Rattus norvegicus Tmem178a Transmembrane protein 178A [Q68FV0]

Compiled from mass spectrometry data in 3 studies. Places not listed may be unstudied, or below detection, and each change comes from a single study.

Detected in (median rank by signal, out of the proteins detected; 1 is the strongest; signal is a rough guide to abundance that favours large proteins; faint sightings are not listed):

- neurointermediate lobe of pituitary — no. 2900 of 6800 (1 study)
- hippocampus — no. 4700 of 8500 (2 studies, 4000 to 5400)

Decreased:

- hippocampus of adult rats; pharmacoresistant epilepsy vs naive control: 2.4x (n=3)